**Saccharomyces cerevisiae SER1 – Phosphoserine aminotransferase [P33330]**

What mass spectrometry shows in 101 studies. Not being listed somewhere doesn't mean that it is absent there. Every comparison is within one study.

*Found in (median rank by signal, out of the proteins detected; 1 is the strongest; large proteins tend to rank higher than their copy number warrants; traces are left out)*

cultured cells — rank 360 of 2800 (93 studies, middle half 270 to 450)
meiotic cells — rank 340 of 2600 (1 study)
colonies — rank 480 of 2500 (1 study)

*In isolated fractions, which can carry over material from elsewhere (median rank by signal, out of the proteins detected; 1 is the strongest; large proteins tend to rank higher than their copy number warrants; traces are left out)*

cultured cells, soluble fraction — rank 240 of 2200 (4 studies, 160 to 530)
cultured cells, cytosol — rank 300 of 2600 (1 study)
cultured cells, monosome fraction F1 — rank 220 of 1000 (1 study)
cultured cells, polysome fraction F2 (disomes) — rank 260 of 920 (1 study)
cultured cells, insoluble fraction — rank 640 of 3300 (1 study)
cultured cells, nucleus — rank 760 of 3300 (1 study)
cultured cells, mitochondria — rank 890 of 4100 (1 study)
cultured cells, 12,000 g pellet — rank 1000 of 3600 (1 study)
cultured cells, 24,000 g pellet — rank 1000 of 3400 (1 study)
cultured cells, chromatin — rank 1300 of 4600 (1 study)

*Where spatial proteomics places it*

cytosol — yeast cells

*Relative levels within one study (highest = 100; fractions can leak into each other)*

fractions of cultured cells: whole 100, carbonate-washed membranes 19, crude membranes 19, ER membranes, Rtn1 immunoisolation 18
fractions of cultured cells: 100 kDa filter retentate 100, 50 kDa filter retentate 94, 30 kDa filter retentate 14
fractions of cultured cells: cytosol 100, 3,000 g pellet 21, 1,000 g pellet 18, 12,000 g pellet 18, down to 78,000 g pellet 3

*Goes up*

Zeocin vs untreated, in wild-type cells, in chromatin fraction of alpha-factor G1-arrested Saccharomyces cerevisiae cells: 1.4-fold (n=3)
Hsf1 depletion with Msn2/Msn4 deletion vs wild type, at 37 °C for 60 min, in Saccharomyces cerevisiae cells: 2.7-fold (n=3)
Hsf1 depletion with Msn2/Msn4 deletion vs control strain, at 42 °C for 30 min, in Saccharomyces cerevisiae anchor-away strain cells: 1.6-fold (n=3)
pho81 deletion vs wild type, both under phosphate starvation, in Saccharomyces cerevisiae W303-derived yeast cells: 1.7-fold (n=3)
atg13 pho81 double deletion vs wild type, both under phosphate starvation, in Saccharomyces cerevisiae W303-derived yeast cells: 1.7-fold (n=3)
desiccated and rehydrated soluble fraction vs total lysate, in clarified lysate of Saccharomyces cerevisiae BY4742 cells from log-phase culture: 1.6-fold (n=3)
prior heat shock vs no heat shock, 1 h glucose starvation, in haploid Saccharomyces cerevisiae cells grown in SCD medium: 1.9-fold (n=4)

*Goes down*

37 °C for 60 min vs 25 °C, wild type, in Saccharomyces cerevisiae cells: 1.7-fold (n=3)
0.45 mM H2O2 (15 min) vs untreated, monosome fraction, in sucrose gradient fractions of formaldehyde-crosslinked cytoplasmic extracts from Saccharomyces cerevisiae BY4741 cells: 1.5-fold (n=4)

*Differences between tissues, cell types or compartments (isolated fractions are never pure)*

Elo3-isolated ER membranes vs whole cell lysate, in Saccharomyces cerevisiae cells expressing Elo3 bait grown in SCD complete medium: 5.7-fold lower (n=3)
Rtn1-isolated ER membranes vs whole cell lysate, in Saccharomyces cerevisiae cells expressing Rtn1 bait grown in SCD complete medium: 4.6-fold lower (n=3)

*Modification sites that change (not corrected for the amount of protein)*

S2 phosphorylation (P33330): rapamycin for 1 h vs untreated, in npr1 deletion cells, in Saccharomyces cerevisiae cells grown in synthetic dextrose complete medium: 1.8-fold lower (n=3)